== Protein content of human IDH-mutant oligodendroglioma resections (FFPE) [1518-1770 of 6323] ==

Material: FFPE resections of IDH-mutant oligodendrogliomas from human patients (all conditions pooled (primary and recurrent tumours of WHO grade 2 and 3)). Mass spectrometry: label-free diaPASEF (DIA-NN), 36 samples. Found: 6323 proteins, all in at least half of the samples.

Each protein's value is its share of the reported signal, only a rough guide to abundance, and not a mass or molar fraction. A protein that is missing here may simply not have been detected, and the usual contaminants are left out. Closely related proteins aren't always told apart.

Vacuolar protein sorting-associated protein 16 homolog (VPS16): 0.012%; Integrin alpha-V (ITGAV): 0.012%; Solute carrier family 12 member 5 (SLC12A5): 0.012%; Protein S100-A1 (S100A1): 0.012%; Golgi-associated plant pathogenesis-related protein 1 (GLIPR2): 0.012%; Protein transport protein Sec31A (SEC31A): 0.012%; Deoxyguanosine kinase, mitochondrial (DGUOK): 0.012%; Ras-related protein Rap-2a (RAP2A): 0.012%; Adenylosuccinate lyase (ADSL): 0.012%; RNA-binding protein Nova-1 (NOVA1): 0.012%; General vesicular transport factor p115 (USO1): 0.012%; Filamin-C (FLNC): 0.012%; Protein canopy homolog 2 (CNPY2): 0.012%; Inositol-3-phosphate synthase 1 (ISYNA1): 0.012%; m7GpppX diphosphatase (DCPS): 0.012%; PAT complex subunit CCDC47 (CCDC47): 0.012%; Calumenin (CALU): 0.012%; Serrate RNA effector molecule homolog (SRRT): 0.012%; Immunoglobulin heavy constant gamma 2 (IGHG2): 0.012%; Myosin regulatory light chain 12B (MYL12B/MYL12A): 0.012%; AP-3 complex subunit delta-1 (AP3D1): 0.012%; Spermidine synthase (SRM): 0.012%; NCK-interacting protein with SH3 domain (NCKIPSD): 0.012%; Pyruvate dehydrogenase protein X component, mitochondrial (PDHX): 0.012%.
DGAT1/2-independent enzyme synthesizing storage lipids (TMEM68): 0.012%; Glutathione S-transferase theta-2 (GSTT2): 0.012%; Thymosin beta-4 (TMSB4X): 0.012%; Glutamate--cysteine ligase catalytic subunit (GCLC): 0.012%; Alpha-synuclein (SNCA): 0.012%; Large ribosomal subunit protein uL13 (RPL13A): 0.012%; DnaJ homolog subfamily A member 3, mitochondrial (DNAJA3): 0.012%; Tubulin-specific chaperone D (TBCD): 0.012%; Large ribosomal subunit protein eL38 (RPL38): 0.012%; Endophilin-A2 (SH3GL1): 0.012%; Thioredoxin reductase 1, cytoplasmic (TXNRD1): 0.012%; Lysosome membrane protein 2 (SCARB2): 0.012%; Mitochondrial import inner membrane translocase subunit TIM44 (TIMM44): 0.012%; Eukaryotic initiation factor 4A-II (EIF4A2): 0.012%; Mitochondrial import receptor subunit TOM70 (TOMM70): 0.012%; RNA-binding protein 3 (RBM3): 0.012%; Charged multivesicular body protein 6 (CHMP6): 0.012%; Neuroplastin (NPTN): 0.012%; Tudor-interacting repair regulator protein (NUDT16L1): 0.012%; NEDD8-activating enzyme E1 regulatory subunit (NAE1): 0.012%; Vacuolar protein sorting-associated protein 18 homolog (VPS18): 0.012%; Fatty acid-binding protein 5 (FABP5): 0.012%; Acylphosphatase-1 (ACYP1): 0.012%; Epsin-1 (EPN1): 0.012%.
Pyridoxine-5'-phosphate oxidase (PNPO): 0.012%; Coatomer subunit beta' (COPB2): 0.012%; Glypican-1 (GPC1): 0.012%; Delta-aminolevulinic acid dehydratase (ALAD): 0.012%; NPC intracellular cholesterol transporter 1 (NPC1): 0.012%; Centrosomal protein of 170 kDa (CEP170): 0.012%; NEDD8-conjugating enzyme Ubc12 (UBE2M): 0.012%; TIP41-like protein (TIPRL): 0.012%; SRC kinase signaling inhibitor 1 (SRCIN1): 0.012%; NADH dehydrogenase [ubiquinone] iron-sulfur protein 7, mitochondrial (NDUFS7): 0.012%; Mitochondrial Rho GTPase 1 (RHOT1): 0.012%; Eukaryotic translation initiation factor 4E (EIF4E): 0.012%; Inter-alpha-trypsin inhibitor heavy chain H5 (ITIH5): 0.012%; Guanine deaminase (GDA): 0.012%; SWI/SNF complex subunit SMARCC2 (SMARCC2): 0.012%; E3 UFM1-protein ligase 1 (UFL1): 0.012%; Serine protease HTRA1 (HTRA1): 0.012%; Nucleolysin TIAR (TIAL1): 0.012%; Heterogeneous nuclear ribonucleoprotein U-like protein 1 (HNRNPUL1): 0.012%; Proteasome subunit beta type-6 (PSMB6): 0.012%; Ethylmalonyl-CoA decarboxylase (ECHDC1): 0.012%; Lysosomal acid phosphatase (ACP2): 0.012%; Ras-related protein Rab-18 (RAB18): 0.012%; DnaJ homolog subfamily A member 1 (DNAJA1): 0.012%.
NADH dehydrogenase [ubiquinone] 1 alpha subcomplex subunit 8 (NDUFA8): 0.012%; Glycogen [starch] synthase, muscle (GYS1): 0.012%; Actin-related protein 2/3 complex subunit 5 (ARPC5): 0.012%; Adenylate kinase 2, mitochondrial (AK2): 0.012%; CYFIP-related Rac1 interactor A (CYRIA): 0.012%; Leucine--tRNA ligase, mitochondrial (LARS2): 0.012%; Agrin (AGRN): 0.012%; Diphosphomevalonate decarboxylase (MVD): 0.012%; Ribonuclease P protein subunit p38 (RPP38): 0.012%; rRNA 2'-O-methyltransferase fibrillarin (FBL): 0.012%; Microtubule-associated protein 1S (MAP1S): 0.012%; Testis-expressed protein 10 (TEX10): 0.012%; Gasdermin-E (GSDME): 0.012%; Mitochondrial proton/calcium exchanger protein (LETM1): 0.012%; Tripeptidyl-peptidase 2 (TPP2): 0.012%; NADH dehydrogenase [ubiquinone] 1 alpha subcomplex subunit 10, mitochondrial (NDUFA10): 0.012%; NAD-dependent protein deacetylase sirtuin-3, mitochondrial (SIRT3): 0.012%; Nuclear distribution protein nudE-like 1 (NDEL1): 0.012%; Protein phosphatase 1F (PPM1F): 0.012%; Sorting nexin-12 (SNX12): 0.012%; Proteasome subunit beta type-8 (PSMB8): 0.012%; Protein arginine N-methyltransferase 5 (PRMT5): 0.012%; Sorting nexin-18 (SNX18): 0.012%; ADP-ribosyl cyclase/cyclic ADP-ribose hydrolase 1 (CD38): 0.012%.
Lysophosphatidylserine lipase ABHD12 (ABHD12): 0.012%; Kinesin-like protein KIF3A (KIF3A): 0.012%; Ran-specific GTPase-activating protein (RANBP1): 0.012%; Cell cycle control protein 50A (TMEM30A): 0.012%; N-terminal Xaa-Pro-Lys N-methyltransferase 1 (NTMT1): 0.012%; NADP-dependent malic enzyme, mitochondrial (ME3): 0.012%; WW domain-binding protein 2 (WBP2): 0.012%; Neuroligin-2 (NLGN2): 0.012%; Methionine aminopeptidase 2 (METAP2): 0.012%; Tyrosine-protein phosphatase non-receptor type 23 (PTPN23): 0.012%; Plexin-B1 (PLXNB1): 0.012%; Triokinase/FMN cyclase (TKFC): 0.012%; Casein kinase I isoform epsilon (CSNK1E): 0.012%; DnaJ homolog subfamily B member 2 (DNAJB2): 0.012%; Voltage-dependent calcium channel subunit alpha-2/delta-1 (CACNA2D1): 0.012%; Heat shock protein beta-8 (HSPB8): 0.012%; Ubiquitin carboxyl-terminal hydrolase 7 (USP7): 0.012%; ATP-binding cassette sub-family E member 1 (ABCE1): 0.012%; Translocon-associated protein subunit alpha (SSR1): 0.012%; Fragile X messenger ribonucleoprotein 1 (FMR1): 0.012%; Hsp90 co-chaperone Cdc37 (CDC37): 0.012%; Methyl-CpG-binding protein 2 (MECP2): 0.012%; Rho guanine nucleotide exchange factor 2 (ARHGEF2): 0.012%; Adenosine 5'-monophosphoramidase HINT2 (HINT2): 0.012%.
Exportin-7 (XPO7): 0.011%; Enolase-phosphatase E1 (ENOPH1): 0.011%; Eukaryotic translation initiation factor 3 subunit E (EIF3E): 0.011%; Large ribosomal subunit protein eL30 (RPL30): 0.011%; Zinc-alpha-2-glycoprotein (AZGP1): 0.011%; Splicing factor 3A subunit 2 (SF3A2): 0.011%; 26S proteasome non-ATPase regulatory subunit 13 (PSMD13): 0.011%; Phosphatidylinositol-3,5-bisphosphate 3-phosphatase MTMR2 (MTMR2): 0.011%; Large ribosomal subunit protein uL29m (MRPL47): 0.011%; 1-acyl-sn-glycerol-3-phosphate acyltransferase epsilon (AGPAT5): 0.011%; Copine-5 (CPNE5): 0.011%; Glycine amidinotransferase, mitochondrial (GATM): 0.011%; Pre-mRNA-processing factor 6 (PRPF6): 0.011%; Histone deacetylase 2 (HDAC2): 0.011%; Cell division cycle 5-like protein (CDC5L): 0.011%; Prefoldin subunit 3 (VBP1): 0.011%; GTP-binding protein Rheb (RHEB): 0.011%; Chondroitin sulfate proteoglycan 4 (CSPG4): 0.011%; Large ribosomal subunit protein P2 (RPLP2): 0.011%; Rabphilin-3A (RPH3A): 0.011%; N-acylneuraminate cytidylyltransferase (CMAS): 0.011%; Host cell factor 1 (HCFC1): 0.011%; Phosphatidylinositol-3-phosphate phosphatase MTMR1 (MTMR1): 0.011%; Caprin-1 (CAPRIN1): 0.011%.
Protein PAXX (PAXX): 0.011%; UBX domain-containing protein 6 (UBXN6): 0.011%; Epidermal growth factor receptor substrate 15-like 1 (EPS15L1): 0.011%; Apoptotic chromatin condensation inducer in the nucleus (ACIN1): 0.011%; 5'-3' exonuclease PLD3 (PLD3): 0.011%; Catenin delta-1 (CTNND1): 0.011%; Selenoprotein F (SELENOF): 0.011%; Mitochondrial chaperone BCS1 (BCS1L): 0.011%; Phospholipid-transporting ATPase IA (ATP8A1): 0.011%; Ubiquitin conjugation factor E4 A (UBE4A): 0.011%; Spliceosome associated factor 3, U4/U6 recycling protein (SART3): 0.011%; Inositol monophosphatase 1 (IMPA1): 0.011%; 2-oxoglutarate dehydrogenase-like, mitochondrial (OGDHL): 0.011%; BAG family molecular chaperone regulator 3 (BAG3): 0.011%; Serpin H1 (SERPINH1): 0.011%; Rho-related GTP-binding protein RhoG (RHOG): 0.011%; AMP deaminase 2 (AMPD2): 0.011%; 6-phosphofructo-2-kinase/fructose-2,6-bisphosphatase 2 (PFKFB2): 0.011%; Tight junction protein 2 (TJP2): 0.011%; Mannose-6-phosphate isomerase (MPI): 0.011%; Protein phosphatase 1A (PPM1A): 0.011%; Heat shock 70 kDa protein 12B (HSPA12B): 0.011%; NADH dehydrogenase [ubiquinone] 1 alpha subcomplex subunit 7 (NDUFA7): 0.011%; CCR4-NOT transcription complex subunit 1 (CNOT1): 0.011%.
Chromatin target of PRMT1 protein (CHTOP): 0.011%; Sepiapterin reductase (SPR): 0.011%; Immunoglobulin superfamily member 21 (IGSF21): 0.011%; Large proline-rich protein BAG6 (BAG6): 0.011%; Malectin (MLEC): 0.011%; Phosphoprotein associated with glycosphingolipid-enriched microdomains 1 (PAG1): 0.011%; Gamma-aminobutyric acid receptor subunit gamma-2 (GABRG2): 0.011%; Thiol S-methyltransferase TMT1A (TMT1A): 0.011%; Vigilin (HDLBP): 0.011%; (E3-independent) E2 ubiquitin-conjugating enzyme (UBE2O): 0.011%; Prenylcysteine oxidase 1 (PCYOX1): 0.011%; Cytohesin-3 (CYTH3): 0.011%; Superkiller complex protein 2 (SKIC2): 0.011%; Protein unc-119 homolog B (UNC119B): 0.011%; Ras-related protein Rab-3C (RAB3C): 0.011%; U6 snRNA-associated Sm-like protein LSm8 (LSM8): 0.011%; P02070 SWISS-PROT:P02070 (Bos taurus) Hemoglobin subunit beta (Y-FGCZCont00362): 0.011%; B-cell receptor-associated protein 31 (BCAP31): 0.011%; Plasma protease C1 inhibitor (SERPING1): 0.011%; Prostaglandin E synthase 2 (PTGES2): 0.011%; Secretory carrier-associated membrane protein 3 (SCAMP3): 0.011%; L-2-hydroxyglutarate dehydrogenase, mitochondrial (L2HGDH): 0.011%; cAMP-dependent protein kinase type II-beta regulatory subunit (PRKAR2B): 0.011%; NADH dehydrogenase [ubiquinone] 1 beta subcomplex subunit 5, mitochondrial (NDUFB5): 0.011%.
Kinesin-like protein KIF13B (KIF13B): 0.011%; ADP-ribosylation factor-like protein 8A (ARL8A): 0.011%; Eukaryotic translation initiation factor 3 subunit I (EIF3I): 0.011%; zz_FGCZCont0256_P15252_REF_HEVBR blastpHomologue_1.0e-96 (Y-FGCZCont00257): 0.011%; Prostaglandin reductase 3 (PTGR3): 0.011%; Apolipoprotein L2 (APOL2): 0.011%; Peptidyl-prolyl cis-trans isomerase FKBP2 (FKBP2): 0.011%; Serine/threonine-protein kinase MRCK beta (CDC42BPB): 0.011%; ATP-dependent RNA helicase SUPV3L1, mitochondrial (SUPV3L1): 0.011%; Sodium/potassium-transporting ATPase subunit beta-3 (ATP1B3): 0.011%; Guanine nucleotide-binding protein G(I)/G(S)/G(O) subunit gamma-12 (GNG12): 0.011%; Synaptophysin (SYP): 0.011%; Nuclear pore complex protein Nup205 (NUP205): 0.011%; COP9 signalosome complex subunit 6 (COPS6): 0.011%; TBC1 domain family member 17 (TBC1D17): 0.011%; GATOR2 complex protein WDR24 (WDR24): 0.011%; Inhibitor of nuclear factor kappa-B kinase subunit beta (IKBKB): 0.011%; GDP-fucose protein O-fucosyltransferase 1 (POFUT1): 0.011%; Complex I assembly factor ACAD9, mitochondrial (ACAD9): 0.011%; Golgi apparatus protein 1 (GLG1): 0.011%; Glycylpeptide N-tetradecanoyltransferase 2 (NMT2): 0.011%; Transformer-2 protein homolog alpha (TRA2A): 0.011%; Transcription factor BTF3 homolog 4 (BTF3L4): 0.011%; Protein PBDC1 (PBDC1): 0.011%.
Synemin (SYNM): 0.011%; Ras-related protein Rab-8B (RAB8B): 0.011%; Lysozyme C (LYZ): 0.011%; Proteasome subunit alpha type-5 (PSMA5): 0.011%; Serine/threonine-protein phosphatase PGAM5, mitochondrial (PGAM5): 0.011%; Neuronal membrane glycoprotein M6-b (GPM6B): 0.011%; Ras-related protein Rap-2c (RAP2C): 0.011%; Adenylate kinase 4, mitochondrial (AK4): 0.011%; CDP-diacylglycerol--inositol 3-phosphatidyltransferase (CDIPT): 0.011%; Kininogen-1 (KNG1): 0.011%; Septin-4 (SEPTIN4): 0.011%; Serine/arginine repetitive matrix protein 2 (SRRM2): 0.011%; 26S proteasome non-ATPase regulatory subunit 8 (PSMD8): 0.011%; Adenylyl cyclase-associated protein 2 (CAP2): 0.011%; UDP-N-acetylglucosamine--peptide N-acetylglucosaminyltransferase 110 kDa subunit (OGT): 0.011%; Small ubiquitin-related modifier 2 (SUMO2): 0.011%; Thioredoxin reductase 2, mitochondrial (TXNRD2): 0.011%; Mitogen-activated protein kinase 9 (MAPK9): 0.011%; Small ribosomal subunit protein mS27 (MRPS27): 0.011%; Aspartyl/asparaginyl beta-hydroxylase (ASPH): 0.011%; Adenosylhomocysteinase 3 (AHCYL2): 0.011%; BOS complex subunit NOMO1 (NOMO1): 0.011%; Gamma-synuclein (SNCG): 0.011%; TRAF2 and NCK-interacting protein kinase (TNIK): 0.011%.
V-type proton ATPase subunit G 2 (ATP6V1G2): 0.011%; 28 kDa heat- and acid-stable phosphoprotein (PDAP1): 0.011%; Mammalian ependymin-related protein 1 (EPDR1): 0.011%; Ubiquitin-like modifier-activating enzyme 6 (UBA6): 0.011%; BRISC complex subunit Abraxas 2 (ABRAXAS2): 0.011%; Plexin-A4 (PLXNA4): 0.011%; Complement C1q subcomponent subunit B (C1QB): 0.011%; Serine/threonine-protein phosphatase 2A 56 kDa regulatory subunit gamma isoform (PPP2R5C): 0.011%; NADH dehydrogenase [ubiquinone] iron-sulfur protein 4, mitochondrial (NDUFS4): 0.011%; Coiled-coil domain-containing protein 22 (CCDC22): 0.011%; Lactotransferrin (LTF): 0.011%; FERM, ARHGEF and pleckstrin domain-containing protein 1 (FARP1): 0.011%; Golgi pH regulator A (GPR89A/GPR89B): 0.011%.